## Gallus gallus HSPE1, 10 kDa heat shock protein, mitochondrial [O42283]

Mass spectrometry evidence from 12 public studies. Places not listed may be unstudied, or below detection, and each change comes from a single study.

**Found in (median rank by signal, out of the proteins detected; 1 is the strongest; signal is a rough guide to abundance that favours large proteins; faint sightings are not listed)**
* midbrain; #19 of 5800 (1 study)
* chondrogenic micromass culture; #46 of 5900 (1 study)
* DT40 cells; #49 of 5100 (2 studies, 26 to 72)
* brain; #71 of 6300 (1 study)
* liver; #63 of 3300 (2 studies, 62 to 64)
* bursa of Fabricius (Gallus gallus with Reticuloendotheliosis virus); #260 of 5600 (1 study)
* skeletal muscle; #140 of 1000 (1 study)
* embryonic fibroblasts; #480 of 2300 (1 study)
* breast muscle; #430 of 1300 (1 study)

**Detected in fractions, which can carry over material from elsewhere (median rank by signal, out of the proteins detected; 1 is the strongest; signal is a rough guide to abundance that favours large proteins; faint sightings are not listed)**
* pectoralis major muscle, sarcoplasmic reticulum; #260 of 1700 (1 study)
* DT40 cells, chromatin; #1500 of 5700 (1 study)

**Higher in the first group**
* chondrogenic micromass cultures from chicken embryonic limb bud chondroprogenitor cells; day 15 vs day 1 of chondrogenic culture: 1.7× (n=3)

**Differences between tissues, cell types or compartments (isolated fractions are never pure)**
* Gallus gallus embryo cells; migrasomes (trypsin) vs cell body: 2.7× higher (n=2)